**Protein content of rat INS 832/13 insulinoma β-cells [1-461 of 3227]**

INS 832/13 is a rat insulinoma cell line widely used as a model of pancreatic β-cells because it secretes insulin in response to glucose. The cells were transfected with either a non-targeting siRNA or an siRNA against Txnrd1, which encodes thioredoxin reductase 1. This enzyme uses NADPH to keep thioredoxin reduced and so helps maintain protein thiols and limit reactive oxygen species. Both conditions are pooled here to describe the overall protein makeup of the cells.

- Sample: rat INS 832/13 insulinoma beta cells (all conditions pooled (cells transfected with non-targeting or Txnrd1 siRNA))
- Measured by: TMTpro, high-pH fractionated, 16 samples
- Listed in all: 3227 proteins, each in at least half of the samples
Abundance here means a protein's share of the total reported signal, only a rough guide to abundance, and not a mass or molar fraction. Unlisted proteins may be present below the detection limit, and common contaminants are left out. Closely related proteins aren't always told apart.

Histone H4 (H4c2): 2.4%; Heat shock protein HSP 90-beta (Hsp90ab1): 2%; Actin, cytoplasmic 2 (Actg1/Actb): 1.4%; Histone H2A type 1-F (H2ac25/H2ac18/H2aj): 1.4%; Glyceraldehyde-3-phosphate dehydrogenase (Gapdh): 1.3%; Histone H3.1 (Q6LED0): 1.2%; Heterogeneous nuclear ribonucleoproteins A2/B1 (Hnrnpa2b1): 1.2%; Elongation factor 1-alpha 2 (Eef1a2): 1.1%; Heat shock cognate 71 kDa protein (Hspa8): 1.1%; Endoplasmin (Hsp90b1): 1%; ATP-citrate synthase (Acly): 1%; Alpha-enolase (Eno1): 1%; 14-3-3 protein epsilon (Ywhae): 0.99%; Tubulin alpha-1A chain (Tuba1a/Tuba1b/Tuba3a): 0.98%; Protein disulfide-isomerase A3 (Pdia3): 0.94%; Elongation factor 2 (Eef2): 0.92%; Endoplasmic reticulum chaperone BiP (Hspa5): 0.88%; Histone H2B type 1 (Q00715): 0.77%; Protein disulfide-isomerase (P4hb): 0.76%; Peptidyl-prolyl cis-trans isomerase A (Ppia): 0.75%; Peroxiredoxin-1 (Prdx1): 0.74%; Tubulin beta-3 chain (Tubb3): 0.69%; Nucleophosmin (Npm1): 0.68%; Calreticulin (Calr): 0.65%; ATP synthase F(1) complex subunit alpha, mitochondrial (Atp5f1a): 0.58%.
Calmodulin-3 (Calm3/Calm2/Calm1): 0.54%; Elongation factor 1-alpha 1 (Eef1a1): 0.53%; Transitional endoplasmic reticulum ATPase (Vcp): 0.53%; Pyruvate kinase PKM (Pkm): 0.52%; Nucleolin (Ncl): 0.45%; ATP synthase F(1) complex catalytic subunit beta, mitochondrial (Atp5f1b): 0.44%; ADP/ATP translocase 2 (Slc25a5): 0.44%; Fructose-bisphosphate aldolase A (Aldoa): 0.43%; Heat shock protein HSP 90-alpha (Hsp90aa1): 0.43%; Peripherin (Prph): 0.43%; Histone H1.1 (H1-1): 0.4%; 60 kDa heat shock protein, mitochondrial (Hspd1): 0.4%; Transgelin-2 (Tagln2): 0.4%; Myosin-9 (Myh9): 0.39%; Stress-induced-phosphoprotein 1 (Stip1): 0.39%; Tubulin beta-5 chain (Tubb5): 0.38%; Clathrin heavy chain 1 (Cltc): 0.37%; Polyubiquitin-B (Ubb/Ubc/Uba52/…): 0.37%; Cytoplasmic dynein 1 heavy chain 1 (Dync1h1): 0.36%; Heterogeneous nuclear ribonucleoprotein K (Hnrnpk): 0.35%; Elongation factor 1-gamma (Eef1g): 0.34%; Small ribosomal subunit protein eS4 (Rps4x): 0.34%; Aconitate hydratase, mitochondrial (Aco2): 0.33%; Glucose-6-phosphate isomerase (Gpi): 0.33%; Phosphoglycerate kinase 1 (Pgk1): 0.32%.
Tropomyosin alpha-3 chain (Tpm3): 0.32%; Fatty acid synthase (Fasn): 0.31%; Peroxiredoxin-2 (Prdx2): 0.31%; Transaldolase (Taldo1): 0.3%; Calnexin (Canx): 0.3%; Heterogeneous nuclear ribonucleoprotein U (Hnrnpu): 0.3%; Small ribosomal subunit protein uS3 (Rps3): 0.3%; Nucleoside diphosphate kinase B (Nme2): 0.29%; Rab GDP dissociation inhibitor beta (Gdi2): 0.29%; Non-selective voltage-gated ion channel VDAC1 (Vdac1): 0.28%; Cofilin-1 (Cfl1): 0.28%; Transketolase (Tkt): 0.27%; Small ribosomal subunit protein uS4 (Rps9): 0.27%; Keratin, type II cytoskeletal 8 (Krt8): 0.27%; Creatine kinase B-type (Ckb): 0.26%; Stress-70 protein, mitochondrial (Hspa9): 0.26%; Large ribosomal subunit protein uL10 (Rplp0): 0.25%; Malate dehydrogenase, mitochondrial (Mdh2): 0.25%; Small ribosomal subunit protein eS19 (Rps19): 0.24%; GTP-binding nuclear protein Ran (Ran/Rasl2-9): 0.24%; 10 kDa heat shock protein, mitochondrial (Hspe1): 0.24%; T-complex protein 1 subunit epsilon (Cct5): 0.24%; Large ribosomal subunit protein uL3 (Rpl3): 0.23%; Small ribosomal subunit protein uS13 (Rps18): 0.23%; Large ribosomal subunit protein eL6 (Rpl6): 0.23%.
Small ribosomal subunit protein uS5 (Rps2): 0.23%; Keratin, type I cytoskeletal 18 (Krt18): 0.23%; Ubiquitin carboxyl-terminal hydrolase isozyme L1 (Uchl1): 0.22%; Sarcoplasmic/endoplasmic reticulum calcium ATPase 2 (Atp2a2): 0.22%; Endoplasmic reticulum resident protein 29 (Erp29): 0.22%; Leucine-rich PPR motif-containing protein, mitochondrial (Lrpprc): 0.22%; 14-3-3 protein gamma (Ywhag): 0.22%; Polyadenylate-binding protein 1 (Pabpc1): 0.22%; Heterogeneous nuclear ribonucleoprotein M (Hnrnpm): 0.22%; Eukaryotic initiation factor 4A-II (Eif4a2): 0.21%; Eukaryotic translation initiation factor 5A-1 (Eif5a): 0.21%; Spectrin alpha chain, non-erythrocytic 1 (Sptan1): 0.21%; Hydroxyacyl-coenzyme A dehydrogenase, mitochondrial (Hadh): 0.21%; Prelamin-A/C (Lmna): 0.21%; Small ribosomal subunit protein uS15 (Rps13): 0.21%; Small ribosomal subunit protein eS1 (Rps3a): 0.21%; T-complex protein 1 subunit delta (Cct4): 0.2%; Ubiquitin-like modifier-activating enzyme 1 (Uba1): 0.2%; Small ribosomal subunit protein RACK1 (Rack1): 0.2%; Profilin-1 (Pfn1): 0.2%; Sodium/potassium-transporting ATPase subunit alpha-1 (Atp1a1): 0.2%; ADP-ribosylation factor 1 (Arf1/Arf3/Arf2): 0.19%; T-complex protein 1 subunit gamma (Cct3): 0.19%; Glutamate dehydrogenase 1, mitochondrial (Glud1): 0.19%; Heat shock 70 kDa protein 4 (Hspa4): 0.19%.
Protein disulfide-isomerase A4 (Pdia4): 0.19%; Pyruvate kinase PKLR (Pklr): 0.19%; Phosphatidylethanolamine-binding protein 1 (Pebp1): 0.18%; T-complex protein 1 subunit beta (Cct2): 0.18%; Staphylococcal nuclease domain-containing protein 1 (Snd1): 0.18%; Aspartate aminotransferase, mitochondrial (Got2): 0.18%; Large ribosomal subunit protein uL4 (Rpl4): 0.18%; Proliferating cell nuclear antigen (Pcna): 0.17%; Small ribosomal subunit protein uS17 (Rps11): 0.17%; Large ribosomal subunit protein uL30 (Rpl7): 0.17%; Ras-related protein Rab-1A (Rab1A): 0.17%; Tyrosine--tRNA ligase, cytoplasmic (Yars1): 0.17%; NADPH--cytochrome P450 reductase (Por): 0.17%; Glycine--tRNA ligase (Gars1): 0.17%; Polypyrimidine tract-binding protein 1 (Ptbp1): 0.16%; Microtubule-associated protein 1B (Map1b): 0.16%; Alpha-actinin-4 (Actn4): 0.16%; Small ribosomal subunit protein uS8 (Rps15a): 0.16%; Histone H2B type 1-A (H2bc1): 0.16%; Tropomyosin alpha-4 chain (Tpm4): 0.16%; ADP/ATP translocase 1 (Slc25a4): 0.15%; Solute carrier family 25 member 3 (Slc25a3): 0.15%; Proliferation-associated protein 2G4 (Pa2g4): 0.15%; Small ribosomal subunit protein uS9 (Rps16): 0.15%; Eukaryotic translation initiation factor 3 subunit A (Eif3a): 0.15%.
Large ribosomal subunit protein eL24 (Rpl24): 0.15%; Non-POU domain-containing octamer-binding protein (Nono): 0.15%; Ezrin (Ezr): 0.15%; Microtubule-actin cross-linking factor 1 (Macf1): 0.15%; T-complex protein 1 subunit alpha (Tcp1): 0.15%; Large ribosomal subunit protein eL27 (Rpl27): 0.15%; Superoxide dismutase [Cu-Zn] (Sod1): 0.15%; DNA topoisomerase 2-alpha (Top2a): 0.15%; Cullin-associated NEDD8-dissociated protein 1 (Cand1): 0.15%; Large ribosomal subunit protein uL13 (Rpl13a): 0.14%; Large ribosomal subunit protein uL1 (Rpl10a): 0.14%; Heterogeneous nuclear ribonucleoprotein A1 (Hnrnpa1): 0.14%; Rho GDP-dissociation inhibitor 1 (Arhgdia): 0.14%; Transferrin receptor protein 1 (Tfrc): 0.14%; Large ribosomal subunit protein eL13 (Rpl13): 0.14%; Large ribosomal subunit protein eL31 (Rpl31): 0.13%; Small ribosomal subunit protein eS8 (Rps8): 0.13%; DNA damage-binding protein 1 (Ddb1): 0.13%; Hypoxia up-regulated protein 1 (Hyou1): 0.13%; Secretagogin (Scgn): 0.13%; Core histone macro-H2A.1 (Macroh2a1): 0.13%; cAMP-dependent protein kinase type I-alpha regulatory subunit (Prkar1a): 0.13%; Dolichyl-diphosphooligosaccharide--protein glycosyltransferase subunit 1 (Rpn1): 0.13%; Fumarate hydratase, mitochondrial (Fh): 0.13%; Insulin-1 (Ins1): 0.13%.
Spliceosome RNA helicase Ddx39b (Ddx39b): 0.13%; Glycerol-3-phosphate dehydrogenase [NAD(+)], cytoplasmic (Gpd1): 0.13%; Lamin-B1 (Lmnb1): 0.12%; 14-3-3 protein zeta/delta (Ywhaz): 0.12%; Citrate synthase, mitochondrial (Cs): 0.12%; Large ribosomal subunit protein eL8 (Rpl7a): 0.12%; Trifunctional enzyme subunit alpha, mitochondrial (Hadha): 0.12%; Large ribosomal subunit protein uL24 (Rpl26): 0.12%; Glutathione S-transferase omega-1 (Gsto1): 0.12%; Prohibitin-2 (Phb2): 0.12%; Matrin-3 (Matr3): 0.12%; Histone H1.4 (H1-4): 0.12%; Small ribosomal subunit protein eS6 (Rps6): 0.12%; Peptidyl-prolyl cis-trans isomerase FKBP4 (Fkbp4): 0.12%; Glycerol-3-phosphate dehydrogenase, mitochondrial (Gpd2): 0.11%; Small ribosomal subunit protein uS2 (Rpsa): 0.11%; Heterogeneous nuclear ribonucleoprotein A3 (Hnrnpa3): 0.11%; Histone H2A.Z (H2az1): 0.11%; Arginase-1 (Arg1): 0.11%; U5 small nuclear ribonucleoprotein 200 kDa helicase (Snrnp200): 0.11%; Structural maintenance of chromosomes protein 1A (Smc1a): 0.11%; Large ribosomal subunit protein P2 (Rplp2): 0.11%; Stathmin (Stmn1): 0.11%; Plectin (Plec): 0.11%; Arginine--tRNA ligase, cytoplasmic (Rars1): 0.11%.
Adenosylhomocysteinase (Ahcy): 0.11%; UDP-glucose:glycoprotein glucosyltransferase 1 (Uggt1): 0.11%; AMP deaminase 2 (Ampd2): 0.11%; Hsc70-interacting protein (St13): 0.11%; Tubulin-specific chaperone A (Tbca): 0.11%; Myb-binding protein 1A (Mybbp1a): 0.11%; Phosphoglycerate mutase 1 (Pgam1): 0.11%; Dihydropyrimidinase-related protein 2 (Dpysl2): 0.11%; Nucleolar RNA helicase 2 (Ddx21): 0.11%; Acetoacetyl-CoA synthetase (Aacs): 0.11%; Large ribosomal subunit protein uL23 (Rpl23a): 0.1%; 26S proteasome non-ATPase regulatory subunit 1 (Psmd1): 0.1%; High mobility group nucleosome-binding domain-containing protein 5 (Hmgn5): 0.1%; Acetyl-CoA carboxylase 1 (Acaca): 0.1%; Large ribosomal subunit protein eL33 (Rpl35a): 0.1%; Large ribosomal subunit protein uL5 (Rpl11): 0.1%; Non-selective voltage-gated ion channel VDAC3 (Vdac3): 0.1%; Heterogeneous nuclear ribonucleoprotein C (Hnrnpc): 0.1%; Nucleoprotein TPR (Tpr): 0.1%; Alanine--tRNA ligase, cytoplasmic (Aars1): 0.1%; Triosephosphate isomerase (Tpi1): 0.1%; Adenylyl cyclase-associated protein 1 (Cap1): 0.1%; Adenosine 5'-monophosphoramidase HINT1 (Hint1): 0.1%; Prohibitin 1 (Phb1): 0.1%; Fatty acid-binding protein 5 (Fabp5): 0.1%.
Kinesin-1 heavy chain (Kif5b): 0.1%; Large ribosomal subunit protein uL11 (Rpl12): 0.1%; Small ribosomal subunit protein eS25 (Rps25): 0.1%; Nuclear autoantigenic sperm protein (Nasp): 0.099%; Large ribosomal subunit protein uL18 (Rpl5): 0.098%; Peptidyl-prolyl cis-trans isomerase B (Ppib): 0.098%; Ras-related protein Rab-6A (Rab6a): 0.097%; Annexin A5 (Anxa5): 0.097%; Exportin-1 (Xpo1): 0.097%; Aldo-keto reductase family 1 member A1 (Akr1a1): 0.096%; MICOS complex subunit Mic60 (Immt): 0.096%; Chromogranin-A (Chga): 0.094%; Insulin-degrading enzyme (Ide): 0.094%; Clathrin light chain B (Cltb): 0.093%; Pre-mRNA-processing factor 19 (Prpf19): 0.093%; Transcription intermediary factor 1-beta (Trim28): 0.093%; Small ribosomal subunit protein eS10 (Rps10): 0.092%; Thioredoxin-like protein 1 (Txnl1): 0.092%; Thioredoxin (Txn): 0.092%; NADP-dependent malic enzyme (Me1): 0.092%; Large ribosomal subunit protein eL20 (Rpl18a): 0.091%; Secretogranin-1 (Chgb): 0.091%; Ras-related protein Rab-7a (Rab7a): 0.091%; Glycogen phosphorylase, brain form (Pygb): 0.09%; Large ribosomal subunit protein uL2 (Rpl8): 0.09%.
Nucleobindin-2 (Nucb2): 0.09%; 26S proteasome non-ATPase regulatory subunit 2 (Psmd2): 0.09%; Malate dehydrogenase, cytoplasmic (Mdh1): 0.09%; Heterogeneous nuclear ribonucleoprotein L (Hnrnpl): 0.089%; AP-2 complex subunit beta (Ap2b1): 0.089%; Cathepsin D (Ctsd): 0.088%; Sodium/potassium-transporting ATPase subunit beta-1 (Atp1b1): 0.088%; Thymosin beta-10 (Tmsb10): 0.087%; Poly [ADP-ribose] polymerase 1 (Parp1): 0.087%; 26S proteasome non-ATPase regulatory subunit 13 (Psmd13): 0.087%; Ester hydrolase C11orf54 homolog (Q5U2Q3): 0.087%; Eukaryotic translation initiation factor 4H (Eif4h): 0.086%; Cytochrome c oxidase subunit 4 isoform 1, mitochondrial (Cox4i1): 0.086%; Large ribosomal subunit protein uL22 (Rpl17): 0.085%; Elongation factor 1-delta (Eef1d): 0.085%; Large ribosomal subunit protein eL34 (Rpl34): 0.084%; Valine--tRNA ligase (Vars1): 0.084%; Large ribosomal subunit protein eL15 (Rpl15): 0.083%; Ras-related protein Rab-2A (Rab2a): 0.083%; Protein arginine N-methyltransferase 1 (Prmt1): 0.083%; Small ribosomal subunit protein eS28 (Rps28): 0.082%; Mitochondrial dicarboxylate carrier (Slc25a10): 0.081%; Membrane-associated progesterone receptor component 1 (Pgrmc1): 0.08%; Guanine nucleotide-binding protein G(s) subunit alpha isoforms short (Gnas): 0.08%; Caprin-1 (Caprin1): 0.08%.
Histone-binding protein RBBP7 (Rbbp7): 0.08%; Pterin-4-alpha-carbinolamine dehydratase (Pcbd1): 0.08%; Importin subunit beta-1 (Kpnb1): 0.08%; RNA-binding motif protein, X chromosome retrogene-like (Rbmxrtl/Rbmxl1): 0.079%; Ras-related protein Rap-1b (Rap1b): 0.079%; Ubiquitin-conjugating enzyme E2 variant 2 (Ube2v2): 0.079%; Small nuclear ribonucleoprotein-associated protein N (Snrpn): 0.079%; Structural maintenance of chromosomes protein 3 (Smc3): 0.078%; Bleomycin hydrolase (Blmh): 0.078%; Far upstream element-binding protein 2 (Khsrp): 0.078%; Farnesyl pyrophosphate synthase (Fdps): 0.077%; SERPINE1 mRNA-binding protein 1 (Serbp1): 0.077%; ATP synthase peripheral stalk subunit d, mitochondrial (Atp5pd): 0.077%; Large ribosomal subunit protein uL29 (Rpl35): 0.077%; Glutaredoxin-3 (Glrx3): 0.076%; Proteasome subunit alpha type-1 (Psma1): 0.076%; Proteasome subunit alpha type-3 (Psma3): 0.076%; Small ribosomal subunit protein eS7 (Rps7): 0.074%; ATP synthase peripheral stalk subunit OSCP, mitochondrial (Atp5po): 0.074%; Mitochondrial import receptor subunit TOM70 (Tomm70): 0.074%; Dipeptidyl peptidase 3 (Dpp3): 0.074%; Vinculin (Vcl): 0.074%; Heat shock protein 75 kDa, mitochondrial (Trap1): 0.073%; ELAV-like protein 1 (Elavl1): 0.073%; Eukaryotic translation initiation factor 3 subunit B (Eif3b): 0.073%.
26S proteasome regulatory subunit 7 (Psmc2): 0.072%; Heterogeneous nuclear ribonucleoprotein Q (Syncrip): 0.072%; Peroxiredoxin-4 (Prdx4): 0.072%; Large ribosomal subunit protein eL32 (Rpl32): 0.072%; Large ribosomal subunit protein eL18 (Rpl18): 0.072%; Large ribosomal subunit protein eL19 (Rpl19): 0.072%; Microtubule-associated protein RP/EB family member 1 (Mapre1): 0.071%; DNA topoisomerase 1 (Top1): 0.071%; Aspartate--tRNA ligase, cytoplasmic (Dars1): 0.071%; Acidic leucine-rich nuclear phosphoprotein 32 family member A (Anp32a): 0.071%; Small ribosomal subunit protein uS11 (Rps14): 0.071%; Annexin A4 (Anxa4): 0.07%; WD repeat-containing protein 1 (Wdr1): 0.07%; Adenine phosphoribosyltransferase (Aprt): 0.07%; Myosin-10 (Myh10): 0.07%; ATP-dependent RNA helicase DDX1 (Ddx1): 0.07%; 4-trimethylaminobutyraldehyde dehydrogenase (Aldh9a1): 0.07%; Vigilin (Hdlbp): 0.07%; Coatomer subunit beta' (Copb2): 0.069%; UV excision repair protein RAD23 homolog B (Rad23b): 0.069%; Small ribosomal subunit protein eS17 (Rps17): 0.069%; Heat shock protein 105 kDa (Hsph1): 0.068%; Malectin (Mlec): 0.068%; 14-3-3 protein eta (Ywhah): 0.068%; Trifunctional enzyme subunit beta, mitochondrial (Hadhb): 0.067%.
Destrin (Dstn): 0.067%; Coatomer subunit beta (Copb1): 0.067%; Isocitrate dehydrogenase [NADP], mitochondrial (Idh2): 0.066%; Alpha-internexin (Ina): 0.066%; E3 ubiquitin-protein ligase UBR4 (Ubr4): 0.066%; 26S proteasome non-ATPase regulatory subunit 11 (Psmd11): 0.065%; Barrier-to-autointegration factor (Banf1): 0.065%; Large ribosomal subunit protein uL14 (Rpl23): 0.065%; Xaa-Pro aminopeptidase 1 (Xpnpep1): 0.064%; Nucleoside diphosphate kinase A (Nme1): 0.064%; Small ribosomal subunit protein eS21 (Rps21): 0.064%; Prothymosin alpha (Ptma): 0.064%; Large ribosomal subunit protein uL15 (Rpl27a): 0.064%; Ras-related protein Rab-11B (Rab11b/Rab11a): 0.064%; Small COPII coat GTPase SAR1B (Sar1b): 0.064%; Ubiquitin-conjugating enzyme E2 N (Ube2n): 0.063%; Eukaryotic translation initiation factor 2 subunit 1 (Eif2s1): 0.063%; Major vault protein (Mvp): 0.063%; Programmed cell death 6-interacting protein (Pdcd6ip): 0.063%; Eukaryotic translation initiation factor 3 subunit E (Eif3e): 0.063%; Cellular retinoic acid-binding protein 1 (Crabp1): 0.062%; Elongin-B (Elob): 0.062%; 26S proteasome regulatory subunit 8 (Psmc5): 0.062%; Probable ATP-dependent RNA helicase DDX46 (Ddx46): 0.061%; Protein disulfide-isomerase A6 (Pdia6): 0.06%.
Ras-related protein Rab-14 (Rab14): 0.06%; SUMO-activating enzyme subunit 1 (Sae1): 0.06%; Cytochrome c, somatic (Cycs): 0.06%; Dynactin subunit 1 (Dctn1): 0.06%; Large ribosomal subunit protein eL29 (Rpl29): 0.06%; Phenazine biosynthesis-like domain-containing protein (Pbld): 0.059%; V-type proton ATPase subunit C 1 (Atp6v1c1): 0.059%; Na(+)/H(+) exchange regulatory cofactor NHE-RF1 (Nherf1): 0.059%; Catechol O-methyltransferase (Comt): 0.059%; Catenin beta-1 (Ctnnb1): 0.059%; Alpha-aminoadipic semialdehyde dehydrogenase (Aldh7a1): 0.059%; Rab GDP dissociation inhibitor alpha (Gdi1): 0.059%; Nuclear migration protein nudC (Nudc): 0.059%; Succinate--CoA ligase [ADP/GDP-forming] subunit alpha, mitochondrial (Suclg1): 0.059%; Dihydropyrimidinase-related protein 1 (Crmp1): 0.059%; Large ribosomal subunit protein eL14 (Rpl14): 0.059%; Small ribosomal subunit protein eS30 (Fau): 0.059%; Dolichyl-diphosphooligosaccharide--protein glycosyltransferase subunit 2 (Rpn2): 0.058%; 1-acyl-sn-glycerol-3-phosphate acyltransferase delta (Agpat4): 0.058%; Nucleolar and coiled-body phosphoprotein 1 (Nolc1): 0.058%; High mobility group protein B1 (Hmgb1): 0.058%; Peroxiredoxin-5, mitochondrial (Prdx5): 0.058%; Peptidyl-prolyl cis-trans isomerase D (Ppid): 0.058%; Carboxypeptidase E (Cpe): 0.058%; C-1-tetrahydrofolate synthase, cytoplasmic (Mthfd1): 0.057%.
Large ribosomal subunit protein eL38 (Rpl38): 0.057%; Small ribosomal subunit protein eS12 (Rps12): 0.057%; Tripeptidyl-peptidase 2 (Tpp2): 0.057%; Secretogranin-2 (Scg2): 0.057%; Lysine--tRNA ligase (Kars1): 0.057%; Cytochrome c oxidase subunit 5A, mitochondrial (Cox5a): 0.057%; Translationally-controlled tumor protein (Tpt1): 0.057%; Bifunctional phosphoribosylaminoimidazole carboxylase/phosphoribosylaminoimidazole succinocarboxamide synthetase (Paics): 0.057%; Dynactin subunit 2 (Dctn2): 0.057%; Interleukin enhancer-binding factor 3 (Ilf3): 0.056%; Eukaryotic translation initiation factor 3 subunit C (Eif3c): 0.056%; Elongation factor Tu, mitochondrial (Tufm): 0.056%; Dynamin-2 (Dnm2): 0.056%; Nucleosome assembly protein 1-like 4 (Nap1l4): 0.056%; Synaptic vesicle membrane protein VAT-1 homolog (Vat1): 0.056%; Aldo-keto reductase family 1 member B1 (Akr1b1): 0.056%; Guanine nucleotide-binding protein G(o) subunit alpha (Gnao1): 0.055%; Proteasome subunit alpha type-7 (Psma7): 0.055%; Parkinson disease protein 7 homolog (Park7): 0.055%; AP-2 complex subunit alpha-2 (Ap2a2): 0.055%; Pyruvate carboxylase, mitochondrial (Pc): 0.055%; Cold shock domain-containing protein E1 (Csde1): 0.055%; Unconventional myosin-Ib (Myo1b): 0.055%; Phosphoglucomutase-1 (Pgm1): 0.054%; Thyroid hormone receptor-associated protein 3 (Thrap3): 0.054%.
Heterogeneous nuclear ribonucleoprotein D0 (Hnrnpd): 0.054%; Cytoplasmic aconitate hydratase (Aco1): 0.054%; Nuclear pore complex protein Nup93 (Nup93): 0.054%; Eukaryotic translation initiation factor 2 subunit 3, X-linked (Eif2s3/Eif2s3y): 0.054%; ATP synthase peripheral stalk subunit b, mitochondrial (Atp5pb): 0.054%; Large ribosomal subunit protein uL16 (Rpl10): 0.054%; Eukaryotic initiation factor 4A-III (Eif4a3): 0.054%; GMP synthase [glutamine-hydrolyzing] (Gmps): 0.053%; Large ribosomal subunit protein uL6 (Rpl9): 0.053%; NADH-cytochrome b5 reductase 3 (Cyb5r3): 0.052%; Thioredoxin reductase 1, cytoplasmic (Txnrd1): 0.052%; DNA (cytosine-5)-methyltransferase 1 (Dnmt1): 0.052%; Proteasome subunit alpha type-4 (Psma4): 0.052%; Amino acid transporter heavy chain SLC3A2 (Slc3a2): 0.052%; Asparagine synthetase [glutamine-hydrolyzing] (Asns): 0.052%; Sister chromatid cohesion protein PDS5 homolog B (Pds5b): 0.051%; RNA-splicing ligase RtcB homolog (Rtcb): 0.051%; Protein transport protein Sec31A (Sec31a): 0.051%; NSFL1 cofactor p47 (Nsfl1c): 0.051%; Phosphatidylinositol transfer protein alpha isoform (Pitpna): 0.051%; Ribosomal protein S6 kinase alpha-1 (Rps6ka1): 0.051%; Dolichyl-diphosphooligosaccharide--protein glycosyltransferase 48 kDa subunit (Ddost): 0.051%; Sorting nexin-5 (Snx5): 0.051%; Dynamin-1-like protein (Dnm1l): 0.05%; Leucine-rich repeat-containing protein 59 (Lrrc59): 0.05%.
AP-1 complex subunit beta-1 (Ap1b1): 0.05%; Glutamine--fructose-6-phosphate aminotransferase [isomerizing] 1 (Gfpt1): 0.05%; Serine/threonine-protein kinase PAK 2 (Pak2): 0.05%; Proteasome subunit alpha type-5 (Psma5): 0.05%; Sterol carrier protein 2 (Scp2): 0.05%; General transcription factor II-I (Gtf2i): 0.05%; Eukaryotic translation initiation factor 5 (Eif5): 0.05%; Cyclin-dependent kinase 1 (Cdk1): 0.049%; Serine/arginine-rich splicing factor 6 (Srsf6): 0.049%; UMP-CMP kinase (Cmpk1): 0.049%; SUMO-conjugating enzyme UBC9 (Ube2i): 0.049%; Coatomer subunit delta (Arcn1): 0.049%; Cytochrome c oxidase subunit 2 (Mt-co2): 0.049%; Thimet oligopeptidase (Thop1): 0.049%; Tryptophan--tRNA ligase, cytoplasmic (Wars1): 0.049%; Guanine nucleotide-binding protein G(I)/G(S)/G(T) subunit beta-2 (Gnb2): 0.049%; Threonine--tRNA ligase 1, cytoplasmic (Tars1): 0.049%; Alpha-centractin (Actr1a): 0.049%; Calcyclin-binding protein (Cacybp): 0.048%; Plastin-3 (Pls3): 0.048%; Adenylate kinase 2, mitochondrial (Ak2): 0.048%; 26S proteasome regulatory subunit 6A (Psmc3): 0.048%; Translocon-associated protein subunit alpha (Ssr1): 0.048%; A-kinase anchor protein SPHKAP (Sphkap): 0.048%; Flap endonuclease 1 (Fen1): 0.048%.
Dynamin-like GTPase OPA1, mitochondrial (Opa1): 0.048%; NADH-ubiquinone oxidoreductase 75 kDa subunit, mitochondrial (Ndufs1): 0.047%; Actin-related protein 2/3 complex subunit 2 (Arpc2): 0.047%; Long-chain-fatty-acid--CoA ligase 1 (Acsl1): 0.047%; Non-selective voltage-gated ion channel VDAC2 (Vdac2): 0.047%; Heterogeneous nuclear ribonucleoprotein F (Hnrnpf): 0.047%; Transforming protein RhoA (Rhoa): 0.047%; 26S proteasome regulatory subunit 4 (Psmc1): 0.047%; Glutaminase kidney isoform, mitochondrial (Gls): 0.047%; Mitogen-activated protein kinase 1 (Mapk1): 0.047%; Unconventional myosin-Id (Myo1d): 0.047%; Prolyl endopeptidase (Prep): 0.047%; ATP-dependent 6-phosphofructokinase, liver type (Pfkl): 0.047%; Myristoylated alanine-rich C-kinase substrate (Marcks): 0.047%; Small ribosomal subunit protein eS24 (Rps24): 0.047%; ATP synthase F(1) complex subunit gamma, mitochondrial (Atp5f1c): 0.047%; KH domain-containing, RNA-binding, signal transduction-associated protein 1 (Khdrbs1): 0.046%; Far upstream element-binding protein 1 (Fubp1): 0.046%; Alpha-2-macroglobulin receptor-associated protein (Lrpap1): 0.046%; ATP synthase peripheral stalk subunit F6, mitochondrial (Atp5pf): 0.046%; Lactoylglutathione lyase (Glo1): 0.046%; Platelet-activating factor acetylhydrolase IB subunit alpha (Pafah1b1): 0.045%; Lon protease homolog, mitochondrial (Lonp1): 0.045%; Phosphatidylinositol transfer protein beta isoform (Pitpnb): 0.045%; Bifunctional purine biosynthesis protein ATIC (Atic): 0.045%.
Protein SET (Set): 0.045%; Voltage-gated monoatomic cation channel TMEM109 (Tmem109): 0.045%; Complexin-2 (Cplx2/Cplx1): 0.045%; Lupus La protein homolog (Ssb): 0.044%; Cytochrome b-c1 complex subunit 2, mitochondrial (Uqcrc2): 0.044%; Activated RNA polymerase II transcriptional coactivator p15 (Sub1): 0.044%; Ubiquitin-conjugating enzyme E2 D3 (Ube2d3): 0.044%; FACT complex subunit SSRP1 (Ssrp1): 0.044%; Ataxin-10 (Atxn10): 0.044%; Glutathione S-transferase Mu 5 (Gstm5): 0.044%; Ras-related protein Rab-10 (Rab10): 0.044%.

Besides histones, cytoskeletal proteins and translation factors, the most abundant proteins include most of the glycolytic enzymes (Gapdh, Eno1, Pkm, Aldoa, Gpi, Pgk1) and a prominent set of endoplasmic reticulum folding proteins (Hspa5, Hsp90b1, Pdia3, P4hb, Calr), as expected for a secretory cell. Peripherin and tubulin beta-3, typical of neuroendocrine cells, also rank high. Peroxiredoxin-1, a thioredoxin-dependent peroxidase, is among the top proteins.